== Saccharomyces cerevisiae MRPL37, Large ribosomal subunit protein mL54 ==

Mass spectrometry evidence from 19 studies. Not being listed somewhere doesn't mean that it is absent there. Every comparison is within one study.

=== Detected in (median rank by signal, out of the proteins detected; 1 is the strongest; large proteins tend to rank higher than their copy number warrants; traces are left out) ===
* colonies  #930 of 2500 (1 study)
* cultured cells  #2000 of 3900 (14 studies, middle half 1800 to 2400)

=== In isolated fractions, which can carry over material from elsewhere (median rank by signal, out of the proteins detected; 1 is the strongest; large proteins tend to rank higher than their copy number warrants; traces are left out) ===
* cultured cells, nucleus  #630 of 3300 (1 study)

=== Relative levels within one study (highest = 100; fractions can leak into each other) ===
* fractions of cultured cells: 3,000 g pellet 100, 1,000 g pellet 91, 6,000 g pellet 31

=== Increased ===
* 8 mM DTT (2 h) vs untreated — whole-cell homogenate of Saccharomyces cerevisiae (strain SSY122) cells grown in SCD medium — 1.6× (n=3)

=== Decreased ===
* tunicamycin (4 h) vs untreated — wild-type Saccharomyces cerevisiae cells grown in SCD medium — 1.6× (n=4)
* Hsf1 depletion with Msn2/Msn4 deletion vs wild type, at 37 °C for 60 min — Saccharomyces cerevisiae cells — 2.4× (n=3)

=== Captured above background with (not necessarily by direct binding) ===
* FLAG-tagged Jlp2 pull-down vs HA-tagged Jlp2 control — anti-FLAG pull-downs from Saccharomyces cerevisiae cells — 10× (n=4)